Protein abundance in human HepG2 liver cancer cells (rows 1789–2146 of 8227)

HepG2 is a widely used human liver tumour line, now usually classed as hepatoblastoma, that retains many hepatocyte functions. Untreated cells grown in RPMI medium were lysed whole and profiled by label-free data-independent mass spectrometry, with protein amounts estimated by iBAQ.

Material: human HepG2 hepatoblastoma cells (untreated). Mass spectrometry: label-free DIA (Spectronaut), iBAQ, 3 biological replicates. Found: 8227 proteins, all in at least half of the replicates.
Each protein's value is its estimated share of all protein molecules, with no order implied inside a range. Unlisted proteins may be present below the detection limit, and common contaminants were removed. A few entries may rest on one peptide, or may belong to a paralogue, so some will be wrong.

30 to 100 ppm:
gene name	accession	name
AAMP	Q13685	Angio-associated migratory cell protein
AASDHPPT	Q9NRN7	L-aminoadipate-semialdehyde dehydrogenase-phosphopantetheinyl transferase
AATF	Q9NY61	Protein AATF
ABHD10	Q9NUJ1	Palmitoyl-protein thioesterase ABHD10, mitochondrial
ABHD12	Q8N2K0	Lysophosphatidylserine lipase ABHD12
ABT1	Q9ULW3	Activator of basal transcription 1
AFDN	P55196	Afadin
AGT	P01019	Angiotensinogen
AKAP17A	Q02040	A-kinase anchor protein 17A
AKAP8L	Q9ULX6	A-kinase anchor protein 8-like
ALAD	P13716	Delta-aminolevulinic acid dehydratase
ALDH16A1	Q8IZ83	Aldehyde dehydrogenase family 16 member A1
ALDH1L1	O75891	Cytosolic 10-formyltetrahydrofolate dehydrogenase
AP1B1	Q10567	AP-1 complex subunit beta-1
AP1G1	O43747	AP-1 complex subunit gamma-1
AP1S1	P61966	AP-1 complex subunit sigma-1A
AP3M1	Q9Y2T2	AP-3 complex subunit mu-1
ARF5	P84085	ADP-ribosylation factor 5
ARFGAP2	Q8N6H7	ADP-ribosylation factor GTPase-activating protein 2
ARGLU1	Q9NWB6	Arginine and glutamate-rich protein 1
ARHGAP17	Q68EM7	Rho GTPase-activating protein 17
ARL8A	Q96BM9	ADP-ribosylation factor-like protein 8A
ARMT1	Q9H993	Damage-control phosphatase ARMT1
ATG16L1	Q676U5	Autophagy-related protein 16-1
ATP6V0D1	P61421	V-type proton ATPase subunit d 1
ATP6V1B1	P15313	V-type proton ATPase subunit B, kidney isoform
B2M	P61769	Beta-2-microglobulin
BACC1	Q8IXM2	BPTF-associated chromatin complex component 1
BCAM	P50895	Basal cell adhesion molecule
BCAS2	O75934	Pre-mRNA-splicing factor SPF27
BCAT1	P54687	Branched-chain-amino-acid aminotransferase, cytosolic
BCL2L1	Q07817	Bcl-2-like protein 1
BRD3	Q15059	Bromodomain-containing protein 3
C2orf72	A6NCS6	Uncharacterized protein C2orf72
CARM1	Q86X55	Histone-arginine methyltransferase CARM1
CASP7	P55210	Caspase-7
CAST	P20810	Calpastatin
CBS	P35520	Cystathionine beta-synthase
CBX1	P83916	Chromobox protein homolog 1
CCDC25	Q86WR0	Coiled-coil domain-containing protein 25
CDC34	P49427	Ubiquitin-conjugating enzyme E2 R1
CDK1	P06493	Cyclin-dependent kinase 1
CDK5RAP3	Q96JB5	CDK5 regulatory subunit-associated protein 3
CELF1	Q92879	CUGBP Elav-like family member 1
CEPT1	Q9Y6K0	Choline/ethanolaminephosphotransferase 1
CHD4	Q14839	Chromodomain-helicase-DNA-binding protein 4
CHERP	Q8IWX8	Calcium homeostasis endoplasmic reticulum protein
CIAPIN1	Q6FI81	Anamorsin
CKAP5	Q14008	Cytoskeleton-associated protein 5
CLPX	O76031	ATP-dependent clpX-like chaperone, mitochondrial
CMBL	Q96DG6	Carboxymethylenebutenolidase homolog
CMTR1	Q8N1G2	Cap-specific mRNA (nucleoside-2'-O-)-methyltransferase 1
COPS3	Q9UNS2	COP9 signalosome complex subunit 3
COPS5	Q92905	COP9 signalosome complex subunit 5
CRIPT	Q9P021	Cysteine-rich PDZ-binding protein
CRYL1	Q9Y2S2	Lambda-crystallin homolog
CSNK1A1	P48729	Casein kinase I isoform alpha
CSRP1	P21291	Cysteine and glycine-rich protein 1
CSTF1	Q05048	Cleavage stimulation factor subunit 1
CSTF2	P33240	Cleavage stimulation factor subunit 2
CTH	P32929	Cystathionine gamma-lyase
CTSH	P09668	Pro-cathepsin H
CXADR	P78310	Coxsackievirus and adenovirus receptor
CYB5R1	Q9UHQ9	NADH-cytochrome b5 reductase 1
CYFIP1	Q7L576	Cytoplasmic FMR1-interacting protein 1
CZIB	Q9NWV4	CXXC motif containing zinc binding protein
DARS2	Q6PI48	Aspartate--tRNA ligase, mitochondrial
DBN1	Q16643	Drebrin
DBNL	Q9UJU6	Drebrin-like protein
DCAF13	Q9NV06	DDB1- and CUL4-associated factor 13
DCTD	P32321	Deoxycytidylate deaminase
DCTN1	Q14203	Dynactin subunit 1
DCTN3	O75935	Dynactin subunit 3
DDAH2	O95865	Putative hydrolase DDAH2
DDB2	Q92466	DNA damage-binding protein 2
DDX23	Q9BUQ8	Probable ATP-dependent RNA helicase DDX23
DDX41	Q9UJV9	Probable ATP-dependent RNA helicase DDX41
DDX56	Q9NY93	Probable ATP-dependent RNA helicase DDX56
DERA	Q9Y315	Deoxyribose-phosphate aldolase
DHODH	Q02127	Dihydroorotate dehydrogenase (quinone), mitochondrial
DHX30	Q7L2E3	ATP-dependent RNA helicase DHX30
DIAPH1	O60610	Protein diaphanous homolog 1
DNAJC10	Q8IXB1	DnaJ homolog subfamily C member 10
DNAJC19	Q96DA6	Mitochondrial import inner membrane translocase subunit TIM14
DPYSL3	Q14195	Dihydropyrimidinase-related protein 3
DPYSL5	Q9BPU6	Dihydropyrimidinase-related protein 5
DR1	Q01658	Protein Dr1
DRAP1	Q14919	Dr1-associated corepressor
DRG2	P55039	Developmentally-regulated GTP-binding protein 2
DTD1	Q8TEA8	D-aminoacyl-tRNA deacylase 1
EDC4	Q6P2E9	Enhancer of mRNA-decapping protein 4
ELOF1	P60002	Transcription elongation factor 1 homolog
ELP3	Q9H9T3	Elongator complex protein 3
EMC1	Q8N766	ER membrane protein complex subunit 1
EMC2	Q15006	ER membrane protein complex subunit 2
EMD	P50402	Emerin
ERAP1	Q9NZ08	Endoplasmic reticulum aminopeptidase 1
ERLIN1	O75477	Erlin-1
ERMP1	Q7Z2K6	Endoplasmic reticulum metallopeptidase 1
EXOSC1	Q9Y3B2	Exosome complex component CSL4
EXOSC10	Q01780	Exosome complex component 10
EXOSC2	Q13868	Exosome complex component RRP4
FAF2	Q96CS3	FAS-associated factor 2
FAHD2A	Q96GK7	Oxaloacetate tautomerase FAHD2A, mitochondrial
FAM114A1	Q8IWE2	Protein NOXP20
FAM169A	Q9Y6X4	Soluble lamin-associated protein of 75 kDa
FAM50A	Q14320	Protein FAM50A
FAM98B	Q52LJ0	Protein FAM98B
FARP1	Q9Y4F1	FERM, ARHGEF and pleckstrin domain-containing protein 1
FBXO22	Q8NEZ5	F-box only protein 22
FDFT1	P37268	Squalene synthase
FKBP8	Q14318	Peptidyl-prolyl cis-trans isomerase FKBP8
FTL	P02792	Ferritin light chain
GALNT2	Q10471	Polypeptide N-acetylgalactosaminyltransferase 2
GCA	P28676	Grancalcin
GET4	Q7L5D6	Golgi to ER traffic protein 4 homolog
GFPT2	O94808	Glutamine--fructose-6-phosphate aminotransferase [isomerizing] 2
GLUL	P15104	Glutamine synthetase
GMNN	O75496	Geminin
GMPPA	Q96IJ6	Mannose-1-phosphate guanylyltransferase regulatory subunit alpha
GNAI1	P63096	Guanine nucleotide-binding protein G(i) subunit alpha-1
GNAI3	P08754	Guanine nucleotide-binding protein G(i) subunit alpha-3
GNL1	P36915	Guanine nucleotide-binding protein-like 1
GNS	P15586	N-acetylglucosamine-6-sulfatase
GOLT1B	Q9Y3E0	Vesicle transport protein GOT1B
GPD1	P21695	Glycerol-3-phosphate dehydrogenase [NAD(+)], cytoplasmic
GPX1	P07203	Glutathione peroxidase 1
GRSF1	Q12849	G-rich sequence factor 1
GSDMD	P57764	Gasdermin-D
GSDME	O60443	Gasdermin-E
GSTZ1	O43708	Maleylacetoacetate isomerase
GTF2F1	P35269	General transcription factor IIF subunit 1
HAAO	P46952	3-hydroxyanthranilate 3,4-dioxygenase
HCFC1	P51610	Host cell factor 1
HDHD3	Q9BSH5	Haloacid dehalogenase-like hydrolase domain-containing protein 3
HEBP2	Q9Y5Z4	Heme-binding protein 2
HGS	O14964	Hepatocyte growth factor-regulated tyrosine kinase substrate
HINT2	Q9BX68	Adenosine 5'-monophosphoramidase HINT2
HIP1R	O75146	Huntingtin-interacting protein 1-related protein
HLA-C	P10321	HLA class I histocompatibility antigen, C alpha chain
HNF4A	P41235	Hepatocyte nuclear factor 4-alpha
HSD17B2	P37059	17-beta-hydroxysteroid dehydrogenase type 2
HSPBP1	Q9NZL4	Hsp70-binding protein 1
IBA57	Q5T440	Iron-sulfur cluster assembly factor IBA57, mitochondrial
ILKAP	Q9H0C8	Integrin-linked kinase-associated serine/threonine phosphatase 2C
ILVBL	A1L0T0	2-hydroxyacyl-CoA lyase 2
JMJD6	Q6NYC1	Bifunctional arginine demethylase and lysyl-hydroxylase JMJD6
KATNA1	O75449	Katanin p60 ATPase-containing subunit A1
KLC4	Q9NSK0	Kinesin light chain 4
KYAT3	Q6YP21	Kynurenine--oxoglutarate transaminase 3
LAMP1	P11279	Lysosome-associated membrane glycoprotein 1
LEMD2	Q8NC56	LEM domain-containing protein 2
LIN28B	Q6ZN17	Protein lin-28 homolog B
LIN7A	O14910	Protein lin-7 homolog A
LMAN2L	Q9H0V9	VIP36-like protein
LSM12	Q3MHD2	Protein LSM12
LYAR	Q9NX58	Cell growth-regulating nucleolar protein
LYRM4	Q9HD34	LYR motif-containing protein 4
LZIC	Q8WZA0	Protein LZIC
MACROD1	Q9BQ69	ADP-ribose glycohydrolase MACROD1
MAGED2	Q9UNF1	Melanoma-associated antigen D2
MAIP1	Q8WWC4	m-AAA protease-interacting protein 1, mitochondrial
MAP4K4	O95819	Mitogen-activated protein kinase kinase kinase kinase 4
MAPK14	Q16539	Mitogen-activated protein kinase 14
MAPK3	P27361	Mitogen-activated protein kinase 3
MAPRE2	Q15555	Microtubule-associated protein RP/EB family member 2
MARCKSL1	P49006	MARCKS-related protein
MBD1	Q9UIS9	Methyl-CpG-binding domain protein 1
MBNL3	Q9NUK0	Muscleblind-like protein 3
MCRIP1	C9JLW8	Mapk-regulated corepressor-interacting protein 1
ME2	P23368	NAD-dependent malic enzyme, mitochondrial
MGMT	P16455	Methylated-DNA--protein-cysteine methyltransferase
MGST3	O14880	Glutathione S-transferase 3, mitochondrial
MMUT	P22033	Methylmalonyl-CoA mutase, mitochondrial
MOB1B	Q7L9L4	MOB kinase activator 1B
MOB4	Q9Y3A3	MOB-like protein phocein
MOV10	Q9HCE1	Helicase MOV-10
MRE11	P49959	Double-strand break repair protein MRE11
MRPL21	Q7Z2W9	Large ribosomal subunit protein bL21m
MRPL27	Q9P0M9	Large ribosomal subunit protein bL27m
MRPL3	P09001	Large ribosomal subunit protein uL3m
MRPL33	O75394	Large ribosomal subunit protein bL33m
MRPL48	Q96GC5	Large ribosomal subunit protein mL48
MRPL55	Q7Z7F7	Large ribosomal subunit protein mL55
MRPL57	Q9BQC6	Large ribosomal subunit protein mL63
MRPS15	P82914	Small ribosomal subunit protein uS15m
MRPS24	Q96EL2	Small ribosomal subunit protein uS3m
MRPS31	Q92665	Small ribosomal subunit protein mS31
MRPS5	P82675	Small ribosomal subunit protein uS5m
MSH6	P52701	DNA mismatch repair protein Msh6
MTX2	O75431	Metaxin-2
MVP	Q14764	Major vault protein
NAE1	Q13564	NEDD8-activating enzyme E1 regulatory subunit
NCBP2	P52298	Nuclear cap-binding protein subunit 2
NDRG1	Q92597	Protein NDRG1
NDUFA3	O95167	NADH dehydrogenase [ubiquinone] 1 alpha subcomplex subunit 3
NDUFA7	O95182	NADH dehydrogenase [ubiquinone] 1 alpha subcomplex subunit 7
NDUFAF3	Q9BU61	NADH dehydrogenase [ubiquinone] 1 alpha subcomplex assembly factor 3
NDUFB7	P17568	NADH dehydrogenase [ubiquinone] 1 beta subcomplex subunit 7
NELFA	Q9H3P2	Negative elongation factor A
NFS1	Q9Y697	Cysteine desulfurase
NFYA	P23511	Nuclear transcription factor Y subunit alpha
NGDN	Q8NEJ9	Neuroguidin
NIF3L1	Q9GZT8	NIF3-like protein 1
NIPSNAP2	O75323	Protein NipSnap homolog 2
NLN	Q9BYT8	Neurolysin, mitochondrial
NOL6	Q9H6R4	Nucleolar protein 6
NOLC1	Q14978	Nucleolar and coiled-body phosphoprotein 1
NPLOC4	Q8TAT6	Nuclear protein localization protein 4 homolog
NRAS	P01111	GTPase NRas
NT5C2	P49902	Cytosolic purine 5'-nucleotidase
NTMT1	Q9BV86	N-terminal Xaa-Pro-Lys N-methyltransferase 1
NUBP2	Q9Y5Y2	Cytosolic Fe-S cluster assembly factor NUBP2
NUBPL	Q8TB37	Iron-sulfur cluster transfer protein NUBPL
NUCB2	P80303	Nucleobindin-2
NUDCD2	Q8WVJ2	NudC domain-containing protein 2
NUDT2	P50583	Bis(5'-nucleosyl)-tetraphosphatase [asymmetrical]
NUP153	P49790	Nuclear pore complex protein Nup153
NUP155	O75694	Nuclear pore complex protein Nup155
NUP37	Q8NFH4	Nucleoporin Nup37
NUP54	Q7Z3B4	Nucleoporin p54
NUP58	Q9BVL2	Nucleoporin p58/p45
NXF1	Q9UBU9	Nuclear RNA export factor 1
OGFR	Q9NZT2	Opioid growth factor receptor
OPA1	O60313	Dynamin-like GTPase OPA1, mitochondrial
OPLAH	O14841	5-oxoprolinase
OSBP	P22059	Oxysterol-binding protein 1
PAM16	Q9Y3D7	Mitochondrial import inner membrane translocase subunit TIM16
PCLAF	Q15004	PCNA-associated factor
PDCD11	Q14690	Protein RRP5 homolog
PDLIM7	Q9NR12	PDZ and LIM domain protein 7
PDXP	Q96GD0	Chronophin
PELP1	Q8IZL8	Proline-, glutamic acid- and leucine-rich protein 1
PGP	A6NDG6	Glycerol-3-phosphate phosphatase
PIR	O00625	Pirin
PLLP	Q9Y342	Plasmolipin
PLOD3	O60568	Multifunctional procollagen lysine hydroxylase and glycosyltransferase LH3
PMM1	Q92871	Phosphomannomutase 1
POLR2B	P30876	DNA-directed RNA polymerase II subunit RPB2
PPCS	Q9HAB8	Phosphopantothenate--cysteine ligase
PPP1R12A	O14974	Protein phosphatase 1 regulatory subunit 12A
PPP2R2A	P63151	Serine/threonine-protein phosphatase 2A 55 kDa regulatory subunit B alpha isoform
PPP4C	P60510	Serine/threonine-protein phosphatase 4 catalytic subunit
PRCP	P42785	Lysosomal Pro-X carboxypeptidase
PRPF3	O43395	U4/U6 small nuclear ribonucleoprotein Prp3
PRPF31	Q8WWY3	U4/U6 small nuclear ribonucleoprotein Prp31
PRPF4	O43172	U4/U6 small nuclear ribonucleoprotein Prp4
PSIP1	O75475	PC4 and SFRS1-interacting protein
PSMG1	O95456	Proteasome assembly chaperone 1
PTGES2	Q9H7Z7	Prostaglandin E synthase 2
PTK7	Q13308	Inactive tyrosine-protein kinase 7
PTPN11	Q06124	Tyrosine-protein phosphatase non-receptor type 11
PUM3	Q15397	Pumilio homolog 3
PURA	Q00577	Transcriptional activator protein Pur-alpha
PUS1	Q9Y606	Pseudouridylate synthase 1 homolog
PUS7	Q96PZ0	Pseudouridylate synthase 7 homolog
QTRT1	Q9BXR0	Queuine tRNA-ribosyltransferase catalytic subunit 1
RAB4A	P20338	Ras-related protein Rab-4A
RAMAC	Q9BTL3	RNA guanine-N7 methyltransferase activating subunit
RAP2B	P61225	Ras-related protein Rap-2b
RBBP7	Q16576	Histone-binding protein RBBP7
RBM25	P49756	RNA-binding protein 25
RBPMS	Q93062	RNA-binding protein with multiple splicing
REEP6	Q96HR9	Receptor expression-enhancing protein 6
RFC2	P35250	Replication factor C subunit 2
RFC5	P40937	Replication factor C subunit 5
RHEB	Q15382	GTP-binding protein Rheb
RHOB	P62745	Rho-related GTP-binding protein RhoB
RNASEH2C	Q8TDP1	Ribonuclease H2 subunit C
RO60	P10155	RNA-binding protein RO60
RPA1	P27694	Replication protein A 70 kDa DNA-binding subunit
RPA2	P15927	Replication protein A 32 kDa subunit
RPS19BP1	Q86WX3	Active regulator of SIRT1
RRP12	Q5JTH9	RRP12-like protein
RRP1B	Q14684	Ribosomal RNA processing protein 1 homolog B
RRP9	O43818	U3 small nucleolar RNA-interacting protein 2
RSL24D1	Q9UHA3	Probable ribosome biogenesis protein RLP24
RTCA	O00442	RNA 3'-terminal phosphate cyclase
RTL8C	A6ZKI3	Retrotransposon Gag-like protein 8C
SAR1B	Q9Y6B6	Small COPII coat GTPase SAR1B
SART1	O43290	U4/U6.U5 tri-snRNP-associated protein 1
SCAMP2	O15127	Secretory carrier-associated membrane protein 2
SDC4	P31431	Syndecan-4
SEC11C	Q9BY50	Signal peptidase complex catalytic subunit SEC11C
SEC24A	O95486	Protein transport protein Sec24A
SEC24D	O94855	Protein transport protein Sec24D
SEC61A2	Q9H9S3	Protein transport protein Sec61 subunit alpha isoform 2
SERPINA3	P01011	Alpha-1-antichymotrypsin
SF3B4	Q15427	Splicing factor 3B subunit 4
SGTA	O43765	Small glutamine-rich tetratricopeptide repeat-containing protein alpha
SH3GLB1	Q9Y371	Endophilin-B1
SHMT1	P34896	Serine hydroxymethyltransferase, cytosolic
SHPK	Q9UHJ6	Sedoheptulokinase
SHTN1	A0MZ66	Shootin-1
SKIC8	Q9GZS3	Superkiller complex protein 8
SLC16A3	O15427	Monocarboxylate transporter 4
SLC25A22	Q9H936	Mitochondrial glutamate carrier 1
SMAP	O00193	Small acidic protein
SMARCC1	Q92922	SWI/SNF complex subunit SMARCC1
SMC1A	Q14683	Structural maintenance of chromosomes protein 1A
SMC3	Q9UQE7	Structural maintenance of chromosomes protein 3
SNAP23	O00161	Synaptosomal-associated protein 23
SNRPF	P62306	Small nuclear ribonucleoprotein F
SNX6	Q9UNH7	Sorting nexin-6
SON	P18583	Protein SON
SQSTM1	Q13501	Sequestosome-1
SRPRA	P08240	Signal recognition particle receptor subunit alpha
SRXN1	Q9BYN0	Sulfiredoxin-1
STK24	Q9Y6E0	Serine/threonine-protein kinase 24
STRN3	Q13033	Striatin-3
STX7	O15400	Syntaxin-7
SYNGR2	O43760	Synaptogyrin-2
SYNJ2BP	P57105	Synaptojanin-2-binding protein
SYPL1	Q16563	Synaptophysin-like protein 1
TBRG4	Q969Z0	FAST kinase domain-containing protein 4
THOP1	P52888	Thimet oligopeptidase
TIMM23	O14925	Mitochondrial import inner membrane translocase subunit Tim23
TIMM9	Q9Y5J7	Mitochondrial import inner membrane translocase subunit Tim9
TM9SF3	Q9HD45	Transmembrane 9 superfamily member 3
TMEM230	Q96A57	Transmembrane protein 230
TOLLIP	Q9H0E2	Toll-interacting protein
TOP2A	P11388	DNA topoisomerase 2-alpha
TOR1AIP1	Q5JTV8	Torsin-1A-interacting protein 1
TPMT	P51580	Thiopurine S-methyltransferase
TPP2	P29144	Tripeptidyl-peptidase 2
TRA2A	Q13595	Transformer-2 protein homolog alpha
TRIM11	Q96F44	E3 ubiquitin-protein ligase TRIM11
TRMT6	Q9UJA5	tRNA (adenine(58)-N(1))-methyltransferase non-catalytic subunit TRM6
TTC38	Q5R3I4	Tetratricopeptide repeat protein 38
TTC9C	Q8N5M4	Tetratricopeptide repeat protein 9C
TWF1	Q12792	Twinfilin-1
TYMS	P04818	Thymidylate synthase
UAP1	Q16222	UDP-N-acetylhexosamine pyrophosphorylase
UBA6	A0AVT1	Ubiquitin-like modifier-activating enzyme 6
UBQLN1	Q9UMX0	Ubiquilin-1
UBXN4	Q92575	UBX domain-containing protein 4
UBXN7	O94888	UBX domain-containing protein 7
UFL1	O94874	E3 UFM1-protein ligase 1
UNG	P13051	Uracil-DNA glycosylase
USP39	Q53GS9	Ubiquitin carboxyl-terminal hydrolase 39
UTP14A	Q9BVJ6	U3 small nucleolar RNA-associated protein 14 homolog A
UTRN	P46939	Utrophin
VAMP2	P63027	Vesicle-associated membrane protein 2
VKORC1L1	Q8N0U8	Vitamin K epoxide reductase complex subunit 1-like protein 1
VPS25	Q9BRG1	Vacuolar protein-sorting-associated protein 25
VPS4A	Q9UN37	Vacuolar protein sorting-associated protein 4A
WASHC3	Q9Y3C0	WASH complex subunit 3
WDR18	Q9BV38	WD repeat-containing protein 18
WDR5	P61964	WD repeat-containing protein 5
XPNPEP1	Q9NQW7	Xaa-Pro aminopeptidase 1
XPO5	Q9HAV4	Exportin-5
YARS2	Q9Y2Z4	Tyrosine--tRNA ligase, mitochondrial
YTHDF3	Q7Z739	YTH domain-containing family protein 3
ZC3HAV1	Q7Z2W4	Zinc finger CCCH-type antiviral protein 1
ZMPSTE24	O75844	CAAX prenyl protease 1 homolog
ZNF593	O00488	Zinc finger protein 593
ZNF692	Q9BU19	Zinc finger protein 692
ZRANB2	O95218	Zinc finger Ran-binding domain-containing protein 2